# Drosophila melanogaster eIF2B-beta (EG:100G10.3 protein)

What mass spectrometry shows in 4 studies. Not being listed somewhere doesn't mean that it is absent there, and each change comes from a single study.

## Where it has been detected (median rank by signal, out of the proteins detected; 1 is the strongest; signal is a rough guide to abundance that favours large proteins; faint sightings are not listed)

* S2R+ cells [#1200 of 4200 (1 study)]
* whole body [#1900 of 3100 (1 study)]
* head [#2900 of 5300 (1 study)]

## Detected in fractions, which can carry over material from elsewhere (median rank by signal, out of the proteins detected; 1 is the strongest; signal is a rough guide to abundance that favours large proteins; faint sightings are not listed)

* embryo, nucleus [#680 of 3600 (1 study)]